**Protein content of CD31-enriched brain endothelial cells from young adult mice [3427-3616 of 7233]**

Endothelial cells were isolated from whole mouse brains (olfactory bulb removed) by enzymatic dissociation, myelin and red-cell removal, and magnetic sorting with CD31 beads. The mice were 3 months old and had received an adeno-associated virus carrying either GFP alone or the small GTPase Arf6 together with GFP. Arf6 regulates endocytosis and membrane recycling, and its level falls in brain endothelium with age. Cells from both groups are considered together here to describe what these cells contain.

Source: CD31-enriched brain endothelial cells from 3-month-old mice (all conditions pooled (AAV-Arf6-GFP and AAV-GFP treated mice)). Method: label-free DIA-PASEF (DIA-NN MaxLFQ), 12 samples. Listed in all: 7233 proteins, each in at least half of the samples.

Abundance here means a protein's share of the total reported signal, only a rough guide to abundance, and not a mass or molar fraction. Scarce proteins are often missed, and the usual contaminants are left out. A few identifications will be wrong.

| rank | gene name | protein | share (ppm) | seen in |
| --- | --- | --- | --- | --- |
| 3427 | Pla2g4a | Cytosolic phospholipase A2 | 33 | 12/12 |
| 3428 | Sirt5 | NAD-dependent protein deacylase sirtuin-5, mitochondrial | 33 | 12/12 |
| 3429 | Plekha2 | Pleckstrin homology domain-containing family A member 2 | 33 | 12/12 |
| 3430 | Babam2 | BRISC and BRCA1-A complex member 2 | 33 | 12/12 |
| 3431 | Pofut1 | GDP-fucose protein O-fucosyltransferase 1 | 33 | 12/12 |
| 3432 | Ptpn9 | Tyrosine-protein phosphatase non-receptor type 9 | 33 | 12/12 |
| 3433 | Efr3a | Protein EFR3 homolog A | 33 | 12/12 |
| 3434 | Prp4k | Serine/threonine-protein kinase PRP4 homolog | 33 | 12/12 |
| 3435 | Pogz | Pogo transposable element with ZNF domain | 32 | 12/12 |
| 3436 | Gtf3c4 | General transcription factor 3C polypeptide 4 | 32 | 12/12 |
| 3437 | Armc8 | Armadillo repeat-containing protein 8 | 32 | 12/12 |
| 3438 | Gimap1 | GTPase IMAP family member 1 | 32 | 12/12 |
| 3439 | Mfsd5 | Molybdate-anion transporter | 32 | 12/12 |
| 3440 | Gnaz | Guanine nucleotide-binding protein G(z) subunit alpha | 32 | 12/12 |
| 3441 | Tceal5 | Transcription elongation factor A protein-like 5 | 32 | 12/12 |
| 3442 | Rraga | Ras-related GTP-binding protein A | 32 | 12/12 |
| 3443 | Synpr | Synaptoporin | 32 | 12/12 |
| 3444 | Akt1 | RAC-alpha serine/threonine-protein kinase | 32 | 12/12 |
| 3445 | Clasp1 | CLIP-associating protein 1 | 32 | 12/12 |
| 3446 | Tbc1d10b | TBC1 domain family member 10B | 32 | 12/12 |
| 3447 | Timm10 | Mitochondrial import inner membrane translocase subunit Tim10 | 32 | 12/12 |
| 3448 | Nck1 | SH2/SH3 adapter protein Nck1 | 32 | 12/12 |
| 3449 | Smarcb1 | SWI/SNF-related matrix-associated actin-dependent regulator of chromatin subfamily B member 1 | 32 | 12/12 |
| 3450 | Msra | Mitochondrial peptide methionine sulfoxide reductase | 32 | 12/12 |
| 3451 | Uchl5 | Ubiquitin carboxyl-terminal hydrolase isozyme L5 | 32 | 12/12 |
| 3452 | Arfgef1 | Brefeldin A-inhibited guanine nucleotide-exchange protein 1 | 32 | 12/12 |
| 3453 | Abcf3 | ATP-binding cassette sub-family F member 3 | 32 | 12/12 |
| 3454 | Prmt8/Prmt1 | Protein arginine N-methyltransferase 8 | 32 | 12/12 |
| 3455 | D17h6s53e | Uncharacterized protein C6orf47 homolog | 32 | 12/12 |
| 3456 | SWISS-PROT:Q9TT36 |  | 32 | 12/12 |
| 3457 | Gsk3a | Glycogen synthase kinase-3 alpha | 32 | 12/12 |
| 3458 | Nt5dc3 | 5'-nucleotidase domain-containing protein 3 | 32 | 12/12 |
| 3459 | Vps4a | Vacuolar protein sorting-associated protein 4A | 32 | 12/12 |
| 3460 | Akr1c14 | 3-alpha-hydroxysteroid dehydrogenase type 1 | 32 | 12/12 |
| 3461 | Atp2c1 | Calcium-transporting ATPase type 2C member 1 | 32 | 12/12 |
| 3462 | Pard3 | Partitioning defective 3 homolog | 32 | 12/12 |
| 3463 | Bst2 | Bone marrow stromal antigen 2 | 32 | 12/12 |
| 3464 | Trim3 | Tripartite motif-containing protein 3 | 32 | 12/12 |
| 3465 | Tiprl | TIP41-like protein | 32 | 12/12 |
| 3466 | Syngr2 | Synaptogyrin-2 | 32 | 12/12 |
| 3467 | Alox12 | Polyunsaturated fatty acid lipoxygenase ALOX12 | 32 | 12/12 |
| 3468 | Ccdc6 | Coiled-coil domain-containing protein 6 | 32 | 12/12 |
| 3469 | Lamb1 | Laminin subunit beta-1 | 32 | 12/12 |
| 3470 | Git2 | ARF GTPase-activating protein GIT2 | 32 | 12/12 |
| 3471 | Kyat1 | Kynurenine--oxoglutarate transaminase 1 | 32 | 12/12 |
| 3472 | Tspo | Translocator protein | 32 | 12/12 |
| 3473 | Chmp2a | Charged multivesicular body protein 2a | 32 | 12/12 |
| 3474 | Rab9a | Ras-related protein Rab-9A | 32 | 12/12 |
| 3475 | Ccdc51 | Mitochondrial potassium channel | 32 | 12/12 |
| 3476 | Rbbp5 | Retinoblastoma-binding protein 5 | 32 | 12/12 |
| 3477 | Bnip1 | Vesicle transport protein SEC20 | 32 | 12/12 |
| 3478 | Afap1l1 | Actin filament-associated protein 1-like 1 | 32 | 12/12 |
| 3479 | Galc | Galactocerebrosidase | 32 | 12/12 |
| 3480 | Vps33b | Vacuolar protein sorting-associated protein 33B | 32 | 12/12 |
| 3481 | Aup1 | Lipid droplet-regulating VLDL assembly factor AUP1 | 32 | 12/12 |
| 3482 | Ago3 | Protein argonaute-3 | 32 | 12/12 |
| 3483 | Atg9a | Autophagy-related protein 9A | 32 | 12/12 |
| 3484 | Nrbp1 | Nuclear receptor-binding protein | 32 | 12/12 |
| 3485 | Retreg2 | Reticulophagy regulator 2 | 32 | 12/12 |
| 3486 | Farp2 | FERM, ARHGEF and pleckstrin domain-containing protein 2 | 32 | 12/12 |
| 3487 | Ppih | Peptidyl-prolyl cis-trans isomerase H | 32 | 12/12 |
| 3488 | Washc2 | WASH complex subunit 2 | 32 | 12/12 |
| 3489 | Xpo5 | Exportin-5 | 32 | 12/12 |
| 3490 | Gtf3c1 | General transcription factor 3C polypeptide 1 | 32 | 12/12 |
| 3491 | Rmc1 | Regulator of MON1-CCZ1 complex | 32 | 12/12 |
| 3492 | Gdap2 | Ganglioside-induced differentiation-associated protein 2 | 32 | 11/12 |
| 3493 | Ngly1 | Peptide-N(4)-(N-acetyl-beta-glucosaminyl)asparagine amidase | 32 | 12/12 |
| 3494 | Slc22a17 | Solute carrier family 22 member 17 | 32 | 12/12 |
| 3495 | Mink1 | Misshapen-like kinase 1 | 32 | 12/12 |
| 3496 | Lgals3bp | Galectin-3-binding protein | 32 | 12/12 |
| 3497 | Chm | Rab proteins geranylgeranyltransferase component A 1 | 32 | 12/12 |
| 3498 | Pcna | Proliferating cell nuclear antigen | 32 | 12/12 |
| 3499 | Gucy1a1 | Guanylate cyclase soluble subunit alpha-1 | 32 | 12/12 |
| 3500 | Tmem62 | Transmembrane protein 62 | 32 | 12/12 |
| 3501 | Usp8 | Ubiquitin carboxyl-terminal hydrolase 8 | 32 | 12/12 |
| 3502 | Pfdn5 | Prefoldin subunit 5 | 32 | 12/12 |
| 3503 | Slc39a10 | Zinc transporter ZIP10 | 32 | 12/12 |
| 3504 | Mad2l1 | Mitotic spindle assembly checkpoint protein MAD2A | 31 | 12/12 |
| 3505 | Mtpap | Poly(A) RNA polymerase, mitochondrial | 31 | 12/12 |
| 3506 | Nudt16l1 | Tudor-interacting repair regulator protein | 31 | 12/12 |
| 3507 | Magt1 | Dolichyl-diphosphooligosaccharide--protein glycosyltransferase subunit MAGT1 | 31 | 12/12 |
| 3508 | Cdc42bpa | Serine/threonine-protein kinase MRCK alpha | 31 | 12/12 |
| 3509 | Qsox2 | Sulfhydryl oxidase 2 | 31 | 12/12 |
| 3510 | Tomm7 | Mitochondrial import receptor subunit TOM7 homolog | 31 | 12/12 |
| 3511 | Chkb | Choline/ethanolamine kinase | 31 | 12/12 |
| 3512 | Ctsf | Cathepsin F | 31 | 12/12 |
| 3513 | Dync2li1 | Cytoplasmic dynein 2 light intermediate chain 1 | 31 | 12/12 |
| 3514 | Gimap8 | GTPase IMAP family member 8 | 31 | 12/12 |
| 3515 | Glt8d1 | Glycosyltransferase 8 domain-containing protein 1 | 31 | 12/12 |
| 3516 | Prkd3 | Serine/threonine-protein kinase D3 | 31 | 12/12 |
| 3517 | Rhpn2 | Rhophilin-2 | 31 | 12/12 |
| 3518 | Chil3 | Chitinase-like protein 3 | 31 | 12/12 |
| 3519 | Acsf3 | Malonate--CoA ligase ACSF3, mitochondrial | 31 | 12/12 |
| 3520 | Nup35 | Nucleoporin NUP35 | 31 | 12/12 |
| 3521 | Myd88 | Myeloid differentiation primary response protein MyD88 | 31 | 12/12 |
| 3522 | Rab24 | Ras-related protein Rab-24 | 31 | 12/12 |
| 3523 | Trip10 | Cdc42-interacting protein 4 | 31 | 12/12 |
| 3524 | Anapc1 | Anaphase-promoting complex subunit 1 | 31 | 12/12 |
| 3525 | Ube3a | Ubiquitin-protein ligase E3A | 31 | 12/12 |
| 3526 | Vti1a | Vesicle transport through interaction with t-SNAREs homolog 1A | 31 | 12/12 |
| 3527 | Cd38 | ADP-ribosyl cyclase/cyclic ADP-ribose hydrolase 1 | 31 | 12/12 |
| 3528 | Wdr35 | WD repeat-containing protein 35 | 31 | 12/12 |
| 3529 | Gucy1a2 | guanylate cyclase | 31 | 12/12 |
| 3530 | Slc16a4 | Monocarboxylate transporter 5 | 31 | 12/12 |
| 3531 | Gnl1 | Guanine nucleotide-binding protein-like 1 | 31 | 12/12 |
| 3532 | Nudcd2 | NudC domain-containing protein 2 | 31 | 12/12 |
| 3533 | Fto | Alpha-ketoglutarate-dependent dioxygenase FTO | 31 | 12/12 |
| 3534 | Tmod1 | Tropomodulin-1 | 31 | 12/12 |
| 3535 | Alg14 | UDP-N-acetylglucosamine transferase subunit ALG14 | 31 | 12/12 |
| 3536 | Sp110 | Sp110 nuclear body protein | 31 | 12/12 |
| 3537 | Atxn2l | Ataxin-2-like protein | 31 | 12/12 |
| 3538 | Akap13 | A-kinase anchor protein 13 | 31 | 12/12 |
| 3539 | Oxr1 | Oxidation resistance protein 1 | 31 | 12/12 |
| 3540 | Qtrt1 | Queuine tRNA-ribosyltransferase catalytic subunit 1 | 31 | 12/12 |
| 3541 | Ptpn6 | Tyrosine-protein phosphatase non-receptor type 6 | 31 | 12/12 |
| 3542 | Gm56451 | Predicted gene, 56451 | 31 | 12/12 |
| 3543 | Relch | RAB11-binding protein RELCH | 31 | 12/12 |
| 3544 | Naa50 | N-alpha-acetyltransferase 50 | 31 | 12/12 |
| 3545 | Slirp | SRA stem-loop-interacting RNA-binding protein, mitochondrial | 31 | 12/12 |
| 3546 | Myo1e | Unconventional myosin-Ie | 31 | 12/12 |
| 3547 | Rpia | Ribose-5-phosphate isomerase | 31 | 12/12 |
| 3548 | Tnfaip8 | Tumor necrosis factor alpha-induced protein 8 | 31 | 12/12 |
| 3549 | Mob4 | MOB-like protein phocein | 31 | 12/12 |
| 3550 | Xylb | Xylulose kinase | 31 | 12/12 |
| 3551 | Tk2 | Thymidine kinase 2, mitochondrial | 31 | 12/12 |
| 3552 | Trappc8 | Trafficking protein particle complex 8 | 31 | 12/12 |
| 3553 | Smim20 | Small integral membrane protein 20 | 31 | 12/12 |
| 3554 | Slc7a10 | Asc-type amino acid transporter 1 | 31 | 12/12 |
| 3555 | Pabpc4 | Polyadenylate-binding protein | 31 | 12/12 |
| 3556 | Mrps6 | Small ribosomal subunit protein bS6m | 31 | 12/12 |
| 3557 | Thnsl2 | Threonine synthase-like 2 | 31 | 12/12 |
| 3558 | Aacs | Acetoacetyl-CoA synthetase | 31 | 12/12 |
| 3559 | Kif9 | Kinesin-like protein KIF9 | 31 | 12/12 |
| 3560 | Rasa1 | RAS p21 protein activator 1 | 31 | 12/12 |
| 3561 | Clptm1l | Lipid scramblase CLPTM1L | 31 | 12/12 |
| 3562 | Slc6a13 | Sodium- and chloride-dependent GABA transporter 2 | 31 | 11/12 |
| 3563 | Cbr2 | Carbonyl reductase [NADPH] 2 | 31 | 12/12 |
| 3564 | Lman2l | VIP36-like protein | 31 | 12/12 |
| 3565 | Tmem50b | Transmembrane protein 50B | 31 | 11/12 |
| 3566 | Fbxo7 | F-box only protein 7 | 31 | 12/12 |
| 3567 | Macroh2a2 | Core histone macro-H2A.2 | 31 | 11/12 |
| 3568 | Ptprg | Receptor-type tyrosine-protein phosphatase gamma | 31 | 12/12 |
| 3569 | Abhd10 | Palmitoyl-protein thioesterase ABHD10, mitochondrial | 31 | 12/12 |
| 3570 | Mfsd10 | Major facilitator superfamily domain-containing protein 10 | 31 | 12/12 |
| 3571 | Caskin2 | Caskin-2 | 31 | 12/12 |
| 3572 | Ubl5 | Ubiquitin-like protein 5 | 31 | 12/12 |
| 3573 | Cdhr4 | Cadherin-related family member 4 | 31 | 12/12 |
| 3574 | Lmo7 | LIM domain only 7 | 31 | 12/12 |
| 3575 | Mtmr1 | Phosphatidylinositol-3-phosphate phosphatase MTMR1 | 31 | 12/12 |
| 3576 | Trim47 | E3 ubiquitin-protein ligase TRIM47 | 31 | 12/12 |
| 3577 | Pcif1 | mRNA (2'-O-methyladenosine-N(6)-)-methyltransferase | 31 | 12/12 |
| 3578 | P33monox | Putative monooxygenase p33MONOX | 31 | 12/12 |
| 3579 | Nsun2 | RNA cytosine C(5)-methyltransferase NSUN2 | 31 | 12/12 |
| 3580 | Pxmp4 | Peroxisomal membrane protein 4 | 31 | 12/12 |
| 3581 | Mms19 | MMS19 nucleotide excision repair protein homolog | 31 | 12/12 |
| 3582 | Toe1 | Target of EGR1 protein 1 | 31 | 12/12 |
| 3583 | Coro7 | Coronin-7 | 30 | 12/12 |
| 3584 | Agps | Alkyldihydroxyacetonephosphate synthase, peroxisomal | 30 | 12/12 |
| 3585 | Trpv2 | Transient receptor potential cation channel subfamily V member 2 | 30 | 12/12 |
| 3586 | Zc3hav1 | Zinc finger CCCH-type antiviral protein 1 | 30 | 12/12 |
| 3587 | Znf22 | Zinc finger protein 22 | 30 | 12/12 |
| 3588 | Mtm1 | Myotubularin | 30 | 12/12 |
| 3589 | Sptlc2 | Serine palmitoyltransferase 2 | 30 | 12/12 |
| 3590 | Sptb | Spectrin beta chain, erythrocytic | 30 | 12/12 |
| 3591 | Rabgef1 | Rab5 GDP/GTP exchange factor | 30 | 12/12 |
| 3592 | Tbc1d9b | TBC1 domain family member 9B | 30 | 12/12 |
| 3593 | Map4k2 | Mitogen-activated protein kinase kinase kinase kinase 2 | 30 | 12/12 |
| 3594 | Scamp2 | Secretory carrier-associated membrane protein 2 | 30 | 12/12 |
| 3595 | Lamtor4 | Ragulator complex protein LAMTOR4 | 30 | 12/12 |
| 3596 | Slc39a7 | Zinc transporter SLC39A7 | 30 | 12/12 |
| 3597 | Emc10 | ER membrane protein complex subunit 10 | 30 | 12/12 |
| 3598 | Mfap1a/Mfap1b | Microfibrillar-associated protein 1A | 30 | 12/12 |
| 3599 | Pacs1 | Phosphofurin acidic cluster sorting protein 1 | 30 | 12/12 |
| 3600 | Bbox1 | Gamma-butyrobetaine dioxygenase | 30 | 12/12 |
| 3601 | Ift122 | Intraflagellar transport protein 122 homolog | 30 | 12/12 |
| 3602 | Ccdc127 | Coiled-coil domain-containing protein 127 | 30 | 12/12 |
| 3603 | Phldb1 | Pleckstrin homology-like domain family B member 1 | 30 | 12/12 |
| 3604 | H2ac21 | Histone H2A type 2-B | 30 | 9/12 |
| 3605 | Sirpa | Tyrosine-protein phosphatase non-receptor type substrate 1 | 30 | 12/12 |
| 3606 | Ift25 | Intraflagellar transport protein 25 homolog | 30 | 12/12 |
| 3607 | Nup214 | Nuclear pore complex protein Nup214 | 30 | 12/12 |
| 3608 | Lsm6 | U6 snRNA-associated Sm-like protein LSm6 | 30 | 12/12 |
| 3609 | Ints6 | Integrator complex subunit 6 | 30 | 12/12 |
| 3610 | C2cd2 | C2 domain-containing protein 2 | 30 | 12/12 |
| 3611 | Nr2f2/Nr2f1 | COUP transcription factor 2 | 30 | 9/12 |
| 3612 | Svil | Supervillin | 30 | 12/12 |
| 3613 | Lsm14a | Protein LSM14 homolog A | 30 | 12/12 |
| 3614 | Pars2 | Probable proline--tRNA ligase, mitochondrial | 30 | 12/12 |
| 3615 | Xpo4 | Exportin-4 | 30 | 12/12 |
| 3616 | Ik | Protein Red | 30 | 12/12 |